== prlC (oligopeptidase A) in Bordetella pertussis [Q7VZC9] ==

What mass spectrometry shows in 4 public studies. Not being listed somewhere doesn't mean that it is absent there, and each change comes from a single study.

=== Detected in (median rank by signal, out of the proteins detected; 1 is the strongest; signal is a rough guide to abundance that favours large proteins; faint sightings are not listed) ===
* cultured cells — #340 of 1500 (4 studies, 250 to 540)

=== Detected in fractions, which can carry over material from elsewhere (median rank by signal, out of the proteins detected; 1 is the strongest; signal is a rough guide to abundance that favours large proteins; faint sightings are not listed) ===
* cultured cells, culture medium — #160 of 710 (1 study)

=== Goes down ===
* hfq deletion vs wild type, both in iron-replete medium — Bordetella pertussis Tohama I cultured in Steiner-Scholte medium — 1.9-fold (n=4)
* hfq deletion vs wild type, both in iron-depleted medium — Bordetella pertussis Tohama I cultured in Steiner-Scholte medium — 1.7-fold (n=4)
* JN1 rplN 5'-UTR mutant vs wild type — Bordetella pertussis Tohama I bacterial cells grown in Stainer-Scholte medium — 2.3-fold (n=3)